## Uncharacterized protein, isoform A (Bbd) in Drosophila melanogaster

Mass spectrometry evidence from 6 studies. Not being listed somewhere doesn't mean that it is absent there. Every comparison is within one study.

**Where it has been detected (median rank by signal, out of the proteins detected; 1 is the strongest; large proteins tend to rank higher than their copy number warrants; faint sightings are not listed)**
whole body — no. 490 of 4300 (2 studies, 440 to 550)
prepupa — no. 900 of 6900 (1 study)
testis — no. 1200 of 5700 (1 study)

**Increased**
fat body of third instar Drosophila melanogaster larvae; POLγ exonuclease-deficient mtDNA mutator vs tamas wild-type control: 7-fold (n=4)
dissected guts of adult female Drosophila melanogaster; P. entomophila infection (16 h) vs uninfected: 3.4-fold (n=5)
whole third instar Drosophila melanogaster larvae; POLγ exonuclease-deficient mtDNA mutator vs tamas wild-type control: 7-fold (n=4)

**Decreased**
whole third instar Drosophila melanogaster larvae; heterozygous atg2 mutation vs mtDNA mutator alone: 2.8-fold (n=4)
whole Drosophila melanogaster flies; germ-free vs conventionally reared: 2.5-fold (n=3)